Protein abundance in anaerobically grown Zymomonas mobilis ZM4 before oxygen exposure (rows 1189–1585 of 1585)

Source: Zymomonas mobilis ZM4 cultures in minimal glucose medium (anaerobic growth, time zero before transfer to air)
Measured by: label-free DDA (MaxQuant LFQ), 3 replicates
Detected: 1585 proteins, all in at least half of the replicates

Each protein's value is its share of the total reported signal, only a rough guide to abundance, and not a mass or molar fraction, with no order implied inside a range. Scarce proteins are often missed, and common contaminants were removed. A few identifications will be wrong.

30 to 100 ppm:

| gene | description |
| --- | --- |
| ccmE | Cytochrome c-type biogenesis protein CcmE |
| coaE | Dephospho-CoA kinase |
| coaX | Type III pantothenate kinase |
| hfq | RNA-binding protein Hfq |
| lnt | Apolipoprotein N-acyltransferase (ALP N-acyltransferase) (EC 2.3.1.-) |
| rnhA | Ribonuclease H |
| rnhB | Ribonuclease HII |
| tdk | Thymidine kinase |
| tilS | tRNA(Ile)-lysidine synthase |
| ybeY | Endoribonuclease YbeY |
| ZMO0011 | RiboL-PSP-HEPN domain-containing protein |
| ZMO0013 | dITP/XTP pyrophosphatase |
| ZMO0026 | Sel1 domain protein repeat-containing protein |
| ZMO0059 | Glycerate kinase (EC 2.7.1.31) |
| ZMO0082 | Chemotaxis protein methyltransferase (EC 2.1.1.80) |
| ZMO0101 | NAD-dependent epimerase/dehydratase |
| ZMO0116 | Transcriptional regulator, BadM/Rrf2 family |
| ZMO0233 | SnoaL-like domain-containing protein |
| ZMO0250 | Response regulator receiver protein |
| ZMO0265 | Uncharacterized protein |
| ZMO0314 | Phospholipase D/Transphosphatidylase |
| ZMO0345 | Endonuclease/exonuclease/phosphatase |
| ZMO0349 | UPF0301 protein ZMO0349 |
| ZMO0509 | Uncharacterized protein |
| ZMO0571 | Binding-protein-dependent transport systems inner membrane component |
| ZMO0681 | CRISPR-associated helicase Cas3 family |
| ZMO0686 | Signal transduction protein |
| ZMO0695 | Uncharacterized protein |
| ZMO0747 | DUF3617 family protein |
| ZMO0770 | Magnesium transporter MgtE |
| ZMO0824 | Uncharacterized protein |
| ZMO0958 | Cytochrome c1 |
| ZMO0961 | Cytochrome c class I |
| ZMO0972 | Hopanoid biosynthesis associated glycosyl transferase protein HpnI |
| ZMO0975 | Conserved hypothetical membrane spanning protein |
| ZMO1007 | Uncharacterized protein |
| ZMO1012 | Uncharacterized protein |
| ZMO1065 | Phage shock protein C, PspC |
| ZMO1084 | Cellulose synthase subunit B |
| ZMO1164 | Two component transcriptional regulator PhoB, winged helix family |
| ZMO1194 | DNA protecting protein DprA |
| ZMO1232 | Glycosyl transferase group 1 |
| ZMO1252 | Cytochrome c biogenesis factor-like protein |
| ZMO1265 | Metal-binding protein |
| ZMO1276 | Uncharacterized protein |
| ZMO1393 | Permease YjgP/YjgQ family protein |
| ZMO1463 | TonB-dependent receptor |
| ZMO1497 | Amino acid permease-associated region |
| ZMO1536 | ATPase involved in DNA repair |
| ZMO1568 | TonB-dependent receptor |
| ZMO1576 | Short-chain dehydrogenase/reductase SDR |
| ZMO1591 | Phospholipid/cholesterol/gamma-HCH transport system permease protein |
| ZMO1655 | Antioxidant, AhpC/TSA family protein |
| ZMO1668 | Disulfide bond formation protein DsbB |
| ZMO1676 | DUF721 domain-containing protein |
| ZMO1679 | AMP nucleosidase |
| ZMO1735 | Glycosyl transferase group 1 |
| ZMO1739 | Signal transduction histidine kinase, LytS |
| ZMO1743 | Bis(5'nucleosyl)-tetraphosphatase, ApaH |
| ZMO1750 | Proteinase inhibitor I42 chagasin domain-containing protein |
| ZMO1788 | Uncharacterized protein |
| ZMO1853 | Dihydrodipicolinate synthetase |
| ZMO1872 | DUF4230 domain-containing protein |
| ZMO1883 | D-isomer specific 2-hydroxyacid dehydrogenase NAD-binding protein |
| ZMO1884 | Epoxyqueuosine reductase QueH |
| ZMO1923 | Sulfatase |
| ZMO1976 | Secreted protein |

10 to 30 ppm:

| gene | name |
| --- | --- |
| aat | Leucyl/phenylalanyl-tRNA--protein transferase |
| acpS | Holo-[acyl-carrier-protein] synthase |
| bioD | ATP-dependent dethiobiotin synthetase BioD (EC 6.3.3.3) (DTB synthetase) (DTBS) (Dethiobiotin synthase) |
| fliE | Flagellar hook-basal body complex protein FliE |
| greB | Transcription elongation factor GreB (Transcript cleavage factor GreB) |
| hemH | Ferrochelatase |
| lexA | LexA repressor |
| msrA | Peptide methionine sulfoxide reductase MsrA |
| murJ | Probable lipid II flippase MurJ |
| plsY | Glycerol-3-phosphate acyltransferase |
| priA | Primosomal protein N' (EC 3.6.4.-) (ATP-dependent helicase PriA) |
| Q8GF26 | Chromosome partitioning protein ParB |
| Q8GF30 | ABC transporter domain-containing protein |
| Q8GF53 | BD-FAE-like domain-containing protein |
| Q8GF63 | TonB-dependent siderophore receptor |
| queE | 7-carboxy-7-deazaguanine synthase (CDG synthase) (EC 4.3.99.3) (Queuosine biosynthesis protein QueE) |
| recF | DNA replication and repair protein RecF |
| recR | Recombination protein RecR |
| rlpA | Endolytic peptidoglycan transglycosylase RlpA (EC 4.2.2.-) |
| tatB | Sec-independent protein translocase protein TatB |
| uvrC | UvrABC system protein C |
| yacG | DNA gyrase inhibitor YacG |
| ZMO0012 | Oxygen-independent coproporphyrinogen III oxidase (EC 1.3.99.22) |
| ZMO0018 | Ribulose-phosphate 3-epimerase (EC 5.1.3.1) |
| ZMO0033 | UPF0260 protein ZMO0033 |
| ZMO0036 | DUF1491 family protein |
| ZMO0043 | Nucleoside triphosphate pyrophosphatase |
| ZMO0044 | Sel1 domain protein repeat-containing protein |
| ZMO0050 | Transcriptional regulator, LysR family |
| ZMO0054 | Transcriptional regulator, MarR family |
| ZMO0060 | Uncharacterized protein |
| ZMO0064 | Porin |
| ZMO0084 | CheX protein |
| ZMO0112 | PepSY domain-containing protein |
| ZMO0175 | Uncharacterized protein |
| ZMO0190 | Transcriptional regulator, RpiR family |
| ZMO0195 | N-acetylmuramoyl-L-alanine amidase (EC 3.5.1.28) |
| ZMO0222 | DUF1330 domain-containing protein |
| ZMO0230 | ABC transporter related protein |
| ZMO0252 | Major intrinsic protein |
| ZMO0258 | Histidine kinase |
| ZMO0263 | Aspartyl protease |
| ZMO0267 | Aspartyl protease |
| ZMO0269 | Uncharacterized protein |
| ZMO0277 | Lipopolysaccharide export system protein LptC |
| ZMO0290 | DUF445 domain-containing protein |
| ZMO0301 | PepSY-associated TM helix domain protein |
| ZMO0307 | Capsule polysaccharide biosynthesis protein |
| ZMO0313 | L-2-amino-thiazoline-4-carboxylic acid hydrolase-like protein |
| ZMO0315 | C-type lysozyme inhibitor domain-containing protein |
| ZMO0321 | Dihydrofolate reductase region |
| ZMO0336 | Heat shock protein DnaJ domain protein |
| ZMO0343 | Aminotransferase class IV |
| ZMO0371 | Aspartate racemase |
| ZMO0387 | Putative phage major head protein |
| ZMO0403 | Ppx/GppA phosphatase |
| ZMO0416 | Cell division ATP-binding protein FtsE |
| ZMO0446 | Membrane bound O-acyl transferase MBOAT family protein |
| ZMO0456 | Ferredoxin |
| ZMO0471 | Transcriptional regulator, LysR family |
| ZMO0479 | Peptidoglycan-binding LysM |
| ZMO0488 | Lipoprotein |
| ZMO0494 | Drug resistance transporter, Bcr/CflA subfamily |
| ZMO0496 | Surface antigen (D15) |
| ZMO0500 | AcrB/AcrD/AcrF family protein |
| ZMO0513 | Phosphoesterase PA-phosphatase related protein |
| ZMO0546 | Sulphate transporter |
| ZMO0547 | Chloride channel core |
| ZMO0562 | Aminotransferase class I and II |
| ZMO0573 | Glutaredoxin, GrxB family |
| ZMO0588 | Lipopolysaccharide assembly protein A domain-containing protein |
| ZMO0616 | MotA/TolQ/ExbB proton channel |
| ZMO0638 | Uncharacterized protein |
| ZMO0639 | Uncharacterized protein |
| ZMO0653 | PurR-regulated permease PerM |
| ZMO0663 | DNA repair protein RadC |
| ZMO0674 | Cupin domain-containing protein |
| ZMO0678 | Nitroreductase |
| ZMO0688 | Auxin Efflux Carrier |
| ZMO0698 | Uncharacterized protein |
| ZMO0699 | Uncharacterized protein |
| ZMO0703 | Peptidase S9 prolyl oligopeptidase active site domain protein |
| ZMO0705 | Regulatory protein RecX |
| ZMO0711 | ATPase involved in DNA replication initiation |
| ZMO0754 | Sterol-binding domain protein |
| ZMO0777 | Beta-lactamase domain protein |
| ZMO0795 | TonB-dependent receptor plug |
| ZMO0800 | ABC transporter related protein |
| ZMO0860 | Ferredoxin |
| ZMO0866 | Cation diffusion facilitator family transporter |
| ZMO0877 | Uncharacterized protein |
| ZMO0880 | Putative CheA signal transduction histidine kinase |
| ZMO0892 | Helicase c2 |
| ZMO0893 | Beta-lactamase |
| ZMO0894 | NERD domain protein |
| ZMO0928 | Peptidase S58 DmpA |
| ZMO0941 | NAD-dependent epimerase/dehydratase |
| ZMO0950 | GCN5-related N-acetyltransferase |
| ZMO0956 | Ubiquinol-cytochrome c reductase iron-sulfur subunit (EC 1.10.2.2) |
| ZMO0978 | Periplasmic binding protein |
| ZMO1027 | Anaerobic ribonucleoside-triphosphate reductase activating protein |
| ZMO1042 | TPM domain-containing protein |
| ZMO1045 | Phosphate-selective porin O and P |
| ZMO1049 | Phosphate transport system permease protein PstA |
| ZMO1061 | Sigma54 specific transcriptional acivator, PspF, Fis family |
| ZMO1069 | Heat shock protein DnaJ domain protein |
| ZMO1080 | Uncharacterized protein |
| ZMO1094 | Beta-lactamase domain protein |
| ZMO1101 | tRNA threonylcarbamoyladenosine biosynthesis protein TsaE |
| ZMO1102 | Histidine kinase |
| ZMO1131 | Cyclase/dehydrase |
| ZMO1143 | Chloramphenicol acetyltransferase |
| ZMO1159 | CDP-diacylglycerol/serine O-phosphatidyltransferase (EC 2.7.8.8) |
| ZMO1162 | Histidine kinase (EC 2.7.13.3) |
| ZMO1169 | ATPase BadF/BadG/BcrA/BcrD type |
| ZMO1176 | Histidine kinase |
| ZMO1216 | Signal transduction histidine kinase |
| ZMO1254 | Redoxin domain protein |
| ZMO1260 | TonB-dependent receptor |
| ZMO1268 | DNA-binding MarR family transcriptional regulator |
| ZMO1273 | Amidohydrolase 3 |
| ZMO1286 | Sorbitol dehydrogenase small subunit |
| ZMO1304 | YbjN domain-containing protein |
| ZMO1316 | Polysaccharide biosynthesis protein |
| ZMO1322 | Two component transcriptional regulator, winged helix family |
| ZMO1324 | HPr kinase |
| ZMO1336 | Transcriptional regulator, LysR family |
| ZMO1390 | Phosphatidate cytidylyltransferase |
| ZMO1395 | N-formylglutamate amidohydrolase |
| ZMO1402 | Iron-sulfur cluster assembly accessory protein |
| ZMO1413 | Ribosomal-protein-alanine acetyltransferase |
| ZMO1414 | Peptidase M22 glycoprotease |
| ZMO1425 | Thiamine monophosphate synthase |
| ZMO1426 | DNA repair protein RadC |
| ZMO1428 | Diacylglycerol kinase catalytic region |
| ZMO1438 | Transcriptional regulator, AsnC family |
| ZMO1440 | Porin domain-containing protein |
| ZMO1447 | GumN family protein |
| ZMO1448 | Uncharacterized protein |
| ZMO1449 | Mannitol dehydrogenase domain protein |
| ZMO1450 | Deoxyribodipyrimidine photo-lyase (EC 4.1.99.3) |
| ZMO1461 | Aminoglycoside phosphotransferase |
| ZMO1465 | Serine transporter |
| ZMO1467 | ABC-2 type transporter |
| ZMO1476 | Uncharacterized protein |
| ZMO1477 | Uncharacterized protein |
| ZMO1495 | ATP/cobalamin adenosyltransferase |
| ZMO1512 | ABC transporter related protein |
| ZMO1524 | EamA domain-containing protein |
| ZMO1547 | Transcriptional regulator, TetR family |
| ZMO1567 | Aminoglycoside phosphotransferase |
| ZMO1574 | Transcriptional regulator, LysR family (EC 4.2.1.1) |
| ZMO1579 | Hydrolases of the alpha/beta superfamily K06889 |
| ZMO1587 | Uncharacterized protein |
| ZMO1603 | Beta-lactamase hydrolase-like protein phosphatase-like domain-containing protein |
| ZMO1607 | Septum formation initiator |
| ZMO1624 | Mg chelatase, subunit ChlI |
| ZMO1628 | PepSY-associated TM helix domain protein |
| ZMO1631 | TonB-dependent siderophore receptor |
| ZMO1647 | 2-amino-4-hydroxy-6-hydroxymethyldihydropteridine pyrophosphokinase |
| ZMO1670 | Uncharacterized protein |
| ZMO1677 | A/G-specific adenine glycosylase |
| ZMO1696 | Zinc-type alcohol dehydrogenase-like protein |
| ZMO1697 | Transcriptional regulator, HxlR family |
| ZMO1700 | Uncharacterized protein |
| ZMO1711 | PurR-regulated permease PerM |
| ZMO1728 | Uncharacterized protein |
| ZMO1729 | DUF2794 domain-containing protein |
| ZMO1793 | Transcriptional regulator, LysR family |
| ZMO1809 | Electron transport complex subunit E |
| ZMO1811 | Electron transport complex subunit D |
| ZMO1813 | Electron transport complex subunit B |
| ZMO1817 | Nitrogenase cofactor biosynthesis protein NifB |
| ZMO1820 | Nitrogen fixation protein FixT |
| ZMO1827 | Nitrogenase molybdenum-iron cofactor biosynthesis protein NifN (EC 1.18.6.1) |
| ZMO1828 | Nitrogen fixation protein NifX |
| ZMO1849 | Alginate export domain-containing protein |
| ZMO1854 | Transcriptional regulator, GntR family with aminotransferase domain |
| ZMO1855 | Glutamine amidotransferase class-I |
| ZMO1857 | Transcriptional regulator, LysR family |
| ZMO1860 | VIT family protein |
| ZMO1868 | Biotin/acetyl-CoA-carboxylase ligase |
| ZMO1914 | Integrase family protein |
| ZMO1916 | Uncharacterized protein |
| ZMO1920 | Sulfur globule protein |
| ZMO1949 | Ribosyldihydronicotinamide dehydrogenase (Quinone) (EC 1.10.99.2) |
| ZMO1950 | Aminotransferase (EC 2.6.1.-) |
| ZMO1960 | Uncharacterized protein |
| ZMO1975 | Ornithine cyclodeaminase/mu-crystallin |
| ZMO1979 | Cobyrinic acid ac-diamide synthase |
| ZMO1997 | Protoporphyrinogen IX oxidase |
| ZMO2005 | ATP synthase protein I |
| ZMO2007 | DUF2155 domain-containing protein |
| ZMO2026 | Uncharacterized protein |

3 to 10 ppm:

| gene | protein |
| --- | --- |
| aroQ | 3-dehydroquinate dehydratase (3-dehydroquinase) (EC 4.2.1.10) (Type II DHQase) |
| cas1 | CRISPR-associated endonuclease Cas1 (EC 3.1.-.-) |
| ccmA | Cytochrome c biogenesis ATP-binding export protein CcmA |
| fliP | Flagellar biosynthetic protein FliP |
| lgt | Phosphatidylglycerol--prolipoprotein diacylglyceryl transferase |
| Q8GF51 | Uncharacterized protein |
| Q8GF62 | DUF4431 domain-containing protein |
| ssuB | Aliphatic sulfonates import ATP-binding protein SsuB |
| tadA | tRNA-specific adenosine deaminase (EC 3.5.4.33) |
| uppP | Undecaprenyl-diphosphatase |
| ZMO0023 | Transcriptional regulator, AsnC family |
| ZMO0031 | TonB-dependent receptor |
| ZMO0069 | Major tail tube protein |
| ZMO0100 | Transcriptional regulator, HxlR family |
| ZMO0150 | GCN5-related N-acetyltransferase |
| ZMO0192 | Peptidase M48 Ste24p |
| ZMO0203 | Transcriptional regulator, MerR family |
| ZMO0254 | Type I secretion system ATPase |
| ZMO0255 | Type I secretion membrane fusion protein, HlyD family |
| ZMO0268 | Uncharacterized protein |
| ZMO0302 | Uncharacterized arylsulfate sulfotransferase-like protein involved in siderophore biosynthesis |
| ZMO0360 | Rod shape-determining protein RodA |
| ZMO0390 | Uncharacterized protein |
| ZMO0406 | Transport permease protein |
| ZMO0413 | YggT family protein |
| ZMO0417 | ABC3 transporter permease C-terminal domain-containing protein |
| ZMO0422 | Transcriptional regulator, BadM/Rrf2 family |
| ZMO0428 | FeS assembly SUF system protein |
| ZMO0448 | Cell wall hydrolase SleB |
| ZMO0477 | Uncharacterized protein |
| ZMO0481 | Uncharacterized protein |
| ZMO0484 | MgtC/SapB transporter |
| ZMO0502 | Uncharacterized protein |
| ZMO0506 | Class I peptide chain release factor |
| ZMO0568 | Succinate dehydrogenase hydrophobic membrane anchor subunit |
| ZMO0569 | Succinate dehydrogenase, cytochrome b subunit |
| ZMO0590 | Colicin V production protein |
| ZMO0595 | Uncharacterized protein |
| ZMO0622 | Uncharacterized protein |
| ZMO0650 | Type III secretion exporter |
| ZMO0665 | YnbE-like lipoprotein |
| ZMO0751 | Mov34/MPN/PAD-1 family protein |
| ZMO0793 | Uncharacterized protein |
| ZMO0841 | Chloride channel core |
| ZMO0849 | Alg9 family protein mannosyltransferase |
| ZMO0957 | Cytochrome b |
| ZMO0959 | Monofunctional biosynthetic peptidoglycan transglycosylase |
| ZMO0966 | Drug resistance transporter, EmrB/QacA subfamily |
| ZMO0969 | Xanthine/uracil/vitamin C permease |
| ZMO0996 | MscS Mechanosensitive ion channel |
| ZMO1010 | Cytoplasmic protein |
| ZMO1030 | ABC-2 type transport system permease protein |
| ZMO1048 | Phosphate transport system permease protein |
| ZMO1062 | TonB C-terminal domain-containing protein |
| ZMO1112 | Probable intracellular septation protein A |
| ZMO1114 | Phage SPO1 DNA polymerase-related protein |
| ZMO1165 | Amidophosphoribosyltransferase |
| ZMO1196 | Major facilitator superfamily MFS_1 |
| ZMO1205 | Uncharacterized protein |
| ZMO1213 | Uncharacterized protein |
| ZMO1255 | Cytochrome c assembly protein |
| ZMO1337 | Putative quercetin 2,3-dioxygenase ZMO1337 |
| ZMO1372 | Short-chain dehydrogenase/reductase SDR |
| ZMO1377 | OmpL-like beta-barrel porin-2 |
| ZMO1464 | Uncharacterized protein |
| ZMO1470 | Transglycosylase domain protein |
| ZMO1493 | VTT domain-containing protein |
| ZMO1545 | Heat shock protein DnaJ domain protein |
| ZMO1572 | Cytochrome d ubiquinol oxidase, subunit II |
| ZMO1582 | Uracil-DNA glycosylase superfamily |
| ZMO1633 | DUF2628 domain-containing protein |
| ZMO1648 | Uracil-DNA glycosylase superfamily |
| ZMO1665 | Peptidase M23 |
| ZMO1680 | Extensin family protein |
| ZMO1681 | Uncharacterized transporter ZMO1681 |
| ZMO1786 | Uncharacterized protein |
| ZMO1821 | SIR2-like domain-containing protein |
| ZMO1826 | Nitrogenase MoFe cofactor biosynthesis protein NifE (EC 1.18.6.1) |
| ZMO1837 | ModD protein |
| ZMO1841 | Positive regulator of sigma E, RseC/MucC |
| ZMO1846 | ABC transporter related protein |
| ZMO1851 | Flavodoxin |
| ZMO1859 | Porin |
| ZMO1902 | Uroporphyrinogen III synthase HEM4 |
| ZMO1945 | Phenazine biosynthesis protein PhzF family |
| ZMO1948 | YbaK/prolyl-tRNA synthetase associated region |
| ZMO1961 | DUF2336 domain-containing protein |
| ZMO1974 | Transcriptional regulator, ArgP, LysR family |
| ZMO2009 | DUF465 domain-containing protein |
| ZMO2033 | Transcriptional regulator, XRE family |

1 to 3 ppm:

| symbol | name |
| --- | --- |
| lspA | Lipoprotein signal peptidase (EC 3.4.23.36) (Prolipoprotein signal peptidase) (Signal peptidase II) (SPase II) |
| nifW | Nitrogenase-stabilizing/protective protein NifW |
| panB1 | 3-methyl-2-oxobutanoate hydroxymethyltransferase 1 |
| tatC | Sec-independent protein translocase protein TatC |
| ZMO0055 | Probable membrane transporter protein |
| ZMO0099 | Major facilitator superfamily MFS_1 |
| ZMO0132 | Sel1 domain protein repeat-containing protein |
| ZMO0262 | Heme exporter protein B |
| ZMO0266 | Uncharacterized protein |
| ZMO0319 | WGR domain protein |
| ZMO0357 | Rod shape-determining protein MreD |
| ZMO0380 | Portal protein |
| ZMO0383 | Uncharacterized protein |
| ZMO0394 | Uncharacterized protein |
| ZMO0399 | Peptidase S74 domain-containing protein |
| ZMO0400 | Uncharacterized protein |
| ZMO0418 | DUF218 domain-containing protein |
| ZMO0581 | Major facilitator superfamily MFS_1 |
| ZMO0641 | Flagellar hook-length control protein-like C-terminal domain-containing protein |
| ZMO0646 | Flagellar protein |
| ZMO0799 | ABC-2 type transporter |
| ZMO0822 | Uncharacterized protein |
| ZMO0901 | Phage protein |
| ZMO1206 | Transcriptional regulator, LysR family |
| ZMO1253 | Cytochrome C biogenesis protein |
| ZMO1258 | Heme exporter protein CcmC |
| ZMO1296 | Uncharacterized protein |
| ZMO1346 | EamA domain-containing protein |
| ZMO1382 | Aminotransferase class-III |
| ZMO1695 | ErfK/YbiS/YcfS/YnhG family protein |
| ZMO1759 | HNH nuclease domain-containing protein |
| ZMO1778 | DUF475 domain-containing protein |
| ZMO1787 | Uncharacterized protein |
| ZMO1834 | Cysteine desulfurase NifS |
| ZMO1947 | Endoribonuclease L-PSP |
| ZMO2012 | Carrier domain-containing protein |
| ZMO2038 | Thioesterase superfamily protein |

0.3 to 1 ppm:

| gene | protein |
| --- | --- |
| mraY | Phospho-N-acetylmuramoyl-pentapeptide-transferase |
| ZMO0293 | Sugar transporter (EC 1.3.1.74) |
| ZMO0373 | HTH cro/C1-type domain-containing protein |
| ZMO0398 | Uncharacterized protein |
| ZMO0744 | Transporter |
| ZMO1457 | Major facilitator superfamily MFS_1 |
| ZMO1829 | Nitrogen fixation protein |
| ZMO1840 | Isochorismatase hydrolase |
| ZMO1951 | Dimethylmenaquinone methyltransferase |